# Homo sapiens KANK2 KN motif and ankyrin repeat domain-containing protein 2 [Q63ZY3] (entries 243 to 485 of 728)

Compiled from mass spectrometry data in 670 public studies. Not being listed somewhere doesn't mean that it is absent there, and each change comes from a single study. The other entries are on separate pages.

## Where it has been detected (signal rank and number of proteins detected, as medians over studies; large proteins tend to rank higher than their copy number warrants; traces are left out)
- liver — rank 2200 of 4800 (16 studies, middle half 1900 to 2300)
- myocardium — rank 1700 of 2800 (1 study)
- endometrium — rank 2000 of 4000 (1 study)
- HEL92.1.7 cells — rank 2400 of 5800 (1 study)
- RH36 cells — rank 2100 of 4300 (1 study)
- LS180 cells — rank 3400 of 11000 (1 study)
- AsPC-1 cells — rank 2600 of 6700 (1 study)
- bone marrow stromal stem cells — rank 2000 of 3700 (1 study)
- THP-1 macrophages — rank 2400 of 5600 (4 studies, 1800 to 3600)
- WM239A cells — rank 2800 of 7200 (1 study)
- embryoid bodies — rank 2800 of 7200 (1 study)
- H1792 cells — rank 1800 of 2900 (1 study)
- SNU-423 cells — rank 2700 of 6600 (1 study)
- cultured breast cell line — rank 2800 of 6900 (1 study)
- medulloblastoma tumor — rank 3100 of 8300 (1 study)
- melanoma tumor — rank 1800 of 2700 (1 study)
- SK-N-SH cells (Homo sapiens with West Nile virus) — rank 1900 of 3200 (1 study)
- iPSC-derived endothelial cells — rank 2800 of 6700 (1 study)
- muscle-tendon tissue — rank 1900 of 3000 (1 study)
- HMC3 cells — rank 3100 of 8100 (2 studies, 2700 to 3500)
- bone marrow plasma cells — rank 2700 of 5900 (1 study)
- A549 cells — rank 2900 of 7300 (17 studies, middle half 2500 to 3600)
- NCI-H2030 cells — rank 2600 of 5600 (2 studies, 2500 to 2600)
- SK-MEL-28 cells — rank 3600 of 11000 (1 study)
- liver sinusoidal endothelial cells — rank 2900 of 6800 (1 study)
- SK-N-SH cells — rank 2000 of 3300 (1 study)
- MDA-MB-231 cells — rank 2800 of 6300 (16 studies, middle half 2000 to 2900)
- right ventricle myocardium — rank 1800 of 2600 (1 study)
- bile duct — rank 2400 of 4600 (1 study)
- A549 cells (Homo sapiens with Severe acute respiratory syndrome coronavirus 2) — rank 2700 of 6000 (2 studies, 2200 to 3200)
- MNT-1 cells — rank 2600 of 5800 (2 studies, 2000 to 3300)
- PANC-1 cells — rank 3000 of 7200 (4 studies, 1900 to 4000)
- melanoma — rank 3000 of 7300 (3 studies, 1600 to 4300)
- Burkitt lymphoma tumor — rank 2500 of 4900 (1 study)
- HEL cells — rank 2600 of 5500 (1 study)
- A549 cells (Homo sapiens with Influenza A virus) — rank 3300 of 8600 (3 studies, 1700 to 3800)
- SET-2 cells — rank 2800 of 5900 (1 study)
- PC-3 cells — rank 2900 of 6600 (8 studies, middle half 2300 to 4400)
- SK-MEL-147 cells — rank 3200 of 8000 (1 study)
- iPSC-derived astrocytes — rank 3000 of 6800 (4 studies, 2400 to 4000)
- SK-N-SH cells (Homo sapiens with Japanese encephalitis virus) — rank 2000 of 3200 (1 study)
- OVSAHO cells — rank 2600 of 5000 (1 study)
- cardiac microtissues — rank 1900 of 2800 (1 study)
- substantia nigra — rank 2600 of 5200 (1 study)
- cultured adipocytes — rank 2800 of 6000 (1 study)
- T24 cells — rank 2800 of 5700 (3 studies, 2000 to 3700)
- MFM223 and MDA-MB-231 cells — rank 3000 of 6900 (1 study)
- C-28/I2 cells — rank 2300 of 3800 (1 study)
- PNT1A cells — rank 2700 of 5300 (1 study)
- hepatocytes — rank 2600 of 5100 (3 studies, 1500 to 3300)
- induced pluripotent stem cells — rank 3300 of 7900 (4 studies, 2000 to 5000)
- HMEC-1 cells — rank 2200 of 3300 (1 study)
- Jurkat cells — rank 3300 of 7700 (3 studies, 3200 to 3400)
- exocrine pancreas — rank 3100 of 6700 (1 study)
- DLD-1 cells — rank 3400 of 8100 (2 studies, 2800 to 4100)
- U-937 cells — rank 3100 of 6500 (2 studies, 2400 to 3700)
- DU145 cells — rank 3000 of 6200 (2 studies, 2000 to 4000)
- Ewing sarcoma xenograft tumors (Homo sapiens with Mus musculus) — rank 2900 of 5600 (1 study)
- KYSE-270 cells — rank 3500 of 8300 (1 study)
- MCF7 and T47D cells — rank 3300 of 7400 (1 study)
- SEM cells — rank 3500 of 8100 (1 study)
- craniopharyngioma — rank 2300 of 3600 (1 study)
- A2780 cells — rank 3300 of 7300 (3 studies, 2700 to 3800)
- H4 cells — rank 2800 of 5100 (1 study)
- SW1990 cells — rank 3300 of 7000 (1 study)
- HCT116 cells — rank 3400 of 7300 (10 studies, middle half 2900 to 4200)
- gastric cancer cell lines — rank 3400 of 7500 (1 study)
- U2OS cells — rank 3300 of 7000 (10 studies, middle half 2700 to 3600)
- 451Lu cells — rank 2500 of 4000 (1 study)
- A549-ACE2 cells — rank 3100 of 6000 (2 studies, 2400 to 3800)
- NCI-H1650 cells — rank 2300 of 3300 (1 study)
- HaCaT cells (Homo sapiens with Human alphaherpesvirus 1) — rank 3000 of 5800 (1 study)
- RCC4 cells — rank 3200 of 6300 (1 study)
- U251 cells — rank 2900 of 5400 (3 studies, 2400 to 3400)
- A549 cells (Homo sapiens with Human adenovirus C serotype 5) — rank 3000 of 5600 (1 study)
- coronary artery endothelial cells — rank 2800 of 4800 (2 studies, 2200 to 3300)
- HUVEC — rank 3700 of 8500 (3 studies, 3200 to 5500)
- A549-ACE2 cells (Homo sapiens with Severe acute respiratory syndrome coronavirus 2) — rank 3200 of 6000 (2 studies, 2400 to 3900)
- A549 cells (Homo sapiens with Influenza B virus) — rank 3000 of 5300 (1 study)
- luminal progenitor cells — rank 3100 of 5800 (1 study)
- RD cells — rank 3600 of 7700 (2 studies, 3400 to 3800)
- IGROV1 cells — rank 3000 of 5200 (1 study)
- Ramos cells — rank 3400 of 6800 (1 study)
- pancreatic islets — rank 3000 of 5200 (2 studies, 2400 to 3600)
- transplanted colon organoids — rank 2900 of 4700 (1 study)
- granulosa cells — rank 3000 of 5200 (2 studies, 2800 to 3200)
- choroid plexus organoids — rank 3300 of 6300 (1 study)
- retinal pigment epithelium — rank 3500 of 7100 (1 study)
- skull — rank 3000 of 5100 (1 study)
- SH-SY5Y cells — rank 3900 of 8400 (5 studies, 2200 to 5400)
- Mono-Mac-6 cells — rank 3300 of 6000 (1 study)
- CaOV3 cells — rank 3000 of 5000 (1 study)
- BLM cells — rank 3800 of 7700 (1 study)
- iPSC-derived myoblasts — rank 3300 of 5700 (1 study)
- glioma stem cells — rank 4000 of 8500 (2 studies, 3600 to 4300)
- SK-BR-3 cells — rank 3200 of 5600 (1 study)
- skull bone marrow — rank 2900 of 4300 (1 study)
- KURAMOCHI cells — rank 3100 of 5100 (1 study)
- ERα-CALUX cells — rank 3000 of 4700 (1 study)
- umbilical vein endothelial cells — rank 3000 of 4700 (2 studies, 1800 to 4200)
- MIA PaCa-2 cells — rank 3700 of 7000 (1 study)
- K029A cells — rank 3600 of 6600 (1 study)
- BT-474 cells — rank 3300 of 5600 (3 studies, 2800 to 5100)
- pancreatic cancer cells — rank 3800 of 7000 (2 studies, 2800 to 4700)
- Merkel cell carcinoma xenograft tumor (Homo sapiens with Mus musculus) — rank 4600 of 11000 (1 study)
- MCF7 cells — rank 3600 of 6500 (10 studies, middle half 2100 to 4100)
- skeletal muscle — rank 3100 of 4900 (2 studies, 3000 to 3300)
- T47D cells — rank 3300 of 5200 (2 studies, 2700 to 3800)
- SK-MEL-239 cells — rank 3200 of 4700 (1 study)
- bladder cancer cell lines — rank 3200 of 4900 (1 study)
- A375 cells — rank 3700 of 6500 (8 studies, middle half 2500 to 4000)
- prostate cancer cells — rank 3500 of 5800 (2 studies, 680 to 6400)
- LNCaP AI cells — rank 3800 of 6700 (1 study)
- SW480 cells — rank 4300 of 8500 (3 studies, 4300 to 4900)
- SK-N-BE(2) cells — rank 3600 of 6000 (1 study)
- HepG2 cells — rank 4300 of 8200 (5 studies, 1900 to 5300)
- HaCaT cells — rank 4300 of 8400 (3 studies, 2900 to 5700)
- Huh7 cells — rank 4200 of 7800 (6 studies, 2600 to 4900)
- blood outgrowth endothelial cells — rank 4400 of 8300 (1 study)
- HEK293 cells — rank 4200 of 7700 (9 studies, middle half 3800 to 4700)
- HT-29 cells — rank 4400 of 8300 (2 studies, 3700 to 5100)
- 22Rv1 cells — rank 3800 of 6200 (2 studies, 3300 to 4300)
- ES-2 cells — rank 3400 of 4800 (1 study)
- NB1 cells — rank 4400 of 8300 (2 studies, 3700 to 5200)
- vertebra — rank 3700 of 5700 (1 study)
- QBI-293 cells — rank 4100 of 7000 (1 study)
- VL-17A cells — rank 3900 of 6100 (1 study)
- aortic endothelial cells — rank 4600 of 8600 (1 study)
- HEK293T cells — rank 4400 of 7800 (8 studies, middle half 3800 to 4900)
- colon goblet cells — rank 4100 of 6800 (1 study)
- iPSC-derived cardiac cells — rank 4100 of 6800 (1 study)
- liver endothelial cells — rank 4600 of 8400 (1 study)
- endothelial colony forming cells — rank 4700 of 8300 (1 study)
- head and neck squamous cell carcinoma tumor — rank 4900 of 9200 (1 study)
- hESC-derived organoids — rank 4300 of 7200 (1 study)
- MEL202 R625G-DEG cells — rank 4600 of 7900 (1 study)
- urothelial cells — rank 4500 of 7500 (1 study)
- placenta barrier model — rank 4300 of 7000 (1 study)
- urothelial cells (Homo sapiens with BK polyomavirus) — rank 4500 of 7500 (1 study)
- Flp-In T-REx 293 cells — rank 4800 of 8300 (1 study)
- A549-ACE2 cells (Homo sapiens with Severe acute respiratory syndrome-related coronavirus) — rank 3900 of 5700 (1 study)
- MM.1S cells — rank 4300 of 6900 (2 studies, 3300 to 5400)
- MCF10A cells — rank 4400 of 6800 (4 studies, 2700 to 4800)
- prefrontal cortex — rank 5000 of 8500 (1 study)
- H1299 cells — rank 4700 of 7500 (2 studies, 4600 to 4800)
- iPSC-derived astrocytes (Homo sapiens with JC polyomavirus) — rank 4700 of 7600 (1 study)
- CD34+ hematopoietic stem/progenitor cells — rank 4500 of 7000 (1 study)
- cardiac endothelial cells — rank 5000 of 8400 (1 study)
- mobilized peripheral blood CD34+ cells — rank 5000 of 8300 (1 study)
- A431 cells — rank 4900 of 8000 (2 studies, 4800 to 5000)
- EBC-1 cells — rank 4600 of 7100 (1 study)
- RKO cells — rank 4700 of 7100 (2 studies, 4400 to 4900)
- HAP1 cells — rank 4700 of 7200 (5 studies, 1400 to 5900)
- lung endothelial cells — rank 5100 of 8500 (1 study)
- brain endothelial cells — rank 5200 of 8500 (1 study)
- D283 Med cells — rank 5500 of 9600 (1 study)
- white matter — rank 4800 of 6900 (1 study)
- colon organoids — rank 5000 of 7500 (1 study)
- PSN1 cells — rank 5600 of 8900 (1 study)
- leukemic stem/progenitor cells — rank 5200 of 7800 (1 study)
- LS1034 cells — rank 5400 of 7900 (1 study)
- SNU-C5 cells — rank 5400 of 8000 (1 study)
- SW620 cells — rank 5400 of 7900 (1 study)
- SNU-C5 cells (Homo sapiens with Escherichia coli) — rank 5900 of 9100 (1 study)
- kidney endothelial cells — rank 5700 of 8500 (1 study)
- cultured cancer cells — rank 5800 of 8300 (1 study)
- NCI-H660 cells — rank 6500 of 9500 (1 study)

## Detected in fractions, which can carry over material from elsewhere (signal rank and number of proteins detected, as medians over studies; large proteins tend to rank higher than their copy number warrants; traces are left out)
- U2OS cells, chromatin — rank 170 of 3100 (1 study)
- cerebral cortex, microvessels — rank 290 of 6100 (1 study)
- engineered vascular tissue, ECM-enriched extract (guanidine) — rank 620 of 7800 (1 study)
- aorta, anion exchange late peak — rank 300 of 1700 (1 study)
- foreskin fibroblasts, cytoplasm — rank 620 of 5900 (1 study)
- aorta, whole extract — rank 390 of 2000 (1 study)
- pancreatic stellate cells, cell surface — rank 400 of 1800 (1 study)
- fibroblasts, nucleus — rank 860 of 6600 (1 study)
- fibroblasts, nucleus (Homo sapiens with Murine respirovirus) — rank 890 of 6600 (1 study)
- RPE1 cells, DNA-protein cross-links — rank 520 of 2200 (1 study)
- aorta, heparin cation exchange peak — rank 540 of 1900 (1 study)
- ARPE-19 cells, early endosomes — rank 650 of 2600 (1 study)
- engineered vascular tissue, soluble extract — rank 1200 of 8100 (1 study)
- foreskin fibroblasts, nucleus — rank 940 of 4500 (1 study)
- BEAS-2B cells, nucleus — rank 900 of 3600 (1 study)
- fibroblasts, organelles (Homo sapiens with Murine respirovirus) — rank 1200 of 6700 (1 study)
- fibroblasts, cytosol — rank 1200 of 6100 (1 study)
- fibroblasts, organelles — rank 1300 of 6700 (1 study)
- A549 cells, early endosomes (Homo sapiens with Influenza A virus) — rank 1400 of 7400 (1 study)
- glioblastoma cells, mitochondria-associated membranes — rank 1400 of 7500 (1 study)
- fibroblasts, cytosol (Homo sapiens with Murine respirovirus) — rank 1300 of 5900 (1 study)
- IMR-90 cells, insoluble fraction — rank 1700 of 7300 (1 study)

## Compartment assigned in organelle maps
- plasma membrane (UniProt gives cytoplasm and mitochondrion) — HFFF2 cells, fibroblasts

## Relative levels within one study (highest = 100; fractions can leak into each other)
- thyroid cancer cells 100, soft tissue cancer cell lines 97, central nervous system cancer cell lines 85, kidney cancer cell lines 85, down to haematopoietic and lymphoid cancer cell lines 22
- hCMEC/D3 cells plasma membrane 100, hCMEC/D3 cells crude membranes 64, HBMEC/ciB cells plasma membrane 20, HBMEC/ciB cells crude membranes 14
- BT-549 cells 100, HCC1937 cells 72, HCC70 cells 66, MCF7 cells 59, down to HCC1187 cells 33
- CAL-51 cells 100, MDA-MB-157 cells 97, BT-20 cells 80, HCC38 cells 74, down to SUM149PT cells 49
- BT-549 cells 100, SUM185PE cells 75, MDA-MB-453 cells 64, MDA-MB-231 cells 59, down to HCC1599 cells 32
- foreskin fibroblasts 100, induced pluripotent stem cells 28, embryoid bodies 23
- foreskin fibroblasts 100, embryonic stem cells 44, embryoid bodies 37
- foreskin fibroblasts 100, embryoid bodies 38, embryonic stem cells 35
- UT-7 cells 100, OCI-AML3 cells 66, Mono-Mac-6 cells 58, HEL92.1.7 cells 53, down to Kasumi-1 cells 22
- RPMI-7951 cells 100, G-361 cells 17, A375 cells 16, SK-MEL-1 cells 12, down to SH-4 cells 9
- MHH-CALL-2 cells 100, 380 cells 98, SUP-B15 cells 84, HAL-01 cells 71, down to MOLT-14 cells 11
- foreskin fibroblasts 100
- fibroblastic foci 100, mature scar 67, lung alveoli 29
- iPSC-derived endothelial cells 100, HUVEC 28, induced pluripotent stem cells 13
- SK-N-AS cells 100, CAL-33 cells 45, HEK293T cells 19, Jurkat cells 12
- RPE1 cells 100, U2OS cells 26, HCT116 cells 18, HEK293T cells 7
- SNU-387 cells 100, PH5CH hepatocytes 38, HLF cells 31, Hep3B cells 29, down to HuH-6 cells 6
- LPS141 cells 100, NCI-H1975 cells 58, NCI-H2030 cells 50, SK-MEL-147 cells 27, down to K562 cells 5
- PANC-1 cells 100, AsPC-1 cells 66, SW1990 cells 41, Panc 10.05 cells 18, down to MIA PaCa-2 cells 13
- GAMG cells 100, A549 cells 30, U2OS cells 10, MCF7 cells 7, down to K562 cells 1
- SNU-387 cells 100, PH5CM-LTb1 cells 50, PH5CH-LTm cells 49, PH5CH cells 38, down to Huh-6 cells 6
- GIN31 cells 100, GIN8 cells 47, GIN28 cells 26
- GIN31 cells membranes 100, GIN8 cells membranes 64, GIN28 cells membranes 46, astrocytes membranes 23
- SK-OV-3 cells 100, OVSAHO cells 32, CaOV3 cells 26, IGROV1 cells 26, down to JHOC-5 cells 9
- bone marrow reticulocytes 100
- gastric tumor stroma 100, gastric tumor tissue immune cells 10
- MOLM-16 cells 100, NOMO-1 cells 34, K562 cells 17
- BT-549 cells 100, MDA-MB-231 cells 25, MCF10A cells 1
- fractions of aorta: anion exchange early peak 100, anion exchange late peak 79, whole extract 45
- fractions of aorta: anion exchange late peak 100, whole extract 70, heparin cation exchange peak 43

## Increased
- human acute myeloid leukaemia cells | TGS1 knockdown vs control shRNA | 1.6-fold (n=3)
- human ASC/TERT1 adipose-derived mesenchymal stem cells carrying an empty vector | osteogenic induction for 14 days vs growth medium (day 0), mock control cells | 2-fold (n=3)
- human ASC/TERT1 adipose-derived mesenchymal stem cells carrying a control shRNA vector | osteogenic induction for 14 days vs growth medium (day 0), control shRNA cells | 2-fold (n=3)
- human BT-549 breast cancer cells vs human MCF-10A breast epithelial cells | BT-549 triple-negative breast cancer cells vs non-tumorigenic MCF-10A cells | 90-fold (n=9)
- human neocortex-derived neuroepithelial stem cell cultures | 120 days of differentiation vs undifferentiated stem cells | 2.3-fold (n=2)
- FACS-sorted erythroid cells from in vitro differentiation of human CD34+ hematopoietic stem and progenitor cells | late basophilic stage vs proerythroblast/early basophilic stage | 1.8-fold (n=4)
- human HEK293 cells | COX6B1 knockout vs wild type | 1.5-fold (n=3)
- human HEK293 cells | ATP5F1B knockout vs wild type | 1.7-fold (n=3)
- human HEK293 cells | SDHA knockout vs control | 2.5-fold (n=3)
- human hematopoietic stem cells cultured ex vivo | day 11 vs day 7 of culture | 130-fold (n=4)
- proliferative early-passage human IMR90 lung fibroblasts | serum starvation (0.01% FBS, 1 day) vs complete medium | 1.5-fold (n=3)
- H9 human embryonic stem cells differentiating into induced neurons by NGN2 induction | day 2 vs day 0 of neuronal differentiation | 1.6-fold (n=2)
- human iPSC-derived cardiomyocytes | day 60 vs day 5 of maturation, wild type | 7-fold (n=3)
- human iPSC-derived endothelial cells vs human induced pluripotent stem cells | iPSC-derived endothelial cells (day 21) vs undifferentiated iPSCs | 8.2-fold (n=3)
- human Ff-I01 iPSCs differentiated into hepatocyte-like cells in 2D culture | day 7 of differentiation vs day 0 iPSCs | 1.6-fold (n=3)
- human Ff-I01 iPSCs differentiated into hepatocyte-like cells in 2D culture | day 9 of differentiation vs day 0 iPSCs | 1.7-fold (n=3)
- human K029A melanoma cells | chronic BRAF-inhibitor resistant vs parental, both DMSO-treated | 1.6-fold (n=3)
- formalin-fixed paraffin-embedded kidney transplant biopsies from patients | polyomavirus BK nephropathy vs stable graft function control | quantified only in BK nephropathy (n=5, technical repeats)
- kidney organoids differentiated from human induced pluripotent stem cells | day 34 vs day 22 of differentiation | 2.6-fold (n=3)
- human MCF10A cells | TGF-β1 (10 days) vs untreated | 1.4-fold (n=2)
- human MCF7 breast cancer cells | long-term estrogen-deprived (LTED) cells in their own estrogen-free medium vs parental cells in normal medium | 1.6-fold (n=3)
- human MDA-MB-231 breast cancer cells | NEDD4 siRNA knockdown vs control siRNA | 1.3-fold (n=3)
- human MDA-MB-231 breast cancer cells vs human MCF-10A breast epithelial cells | MDA-MB-231 triple-negative breast cancer cells vs non-tumorigenic MCF-10A cells | 22-fold (n=9)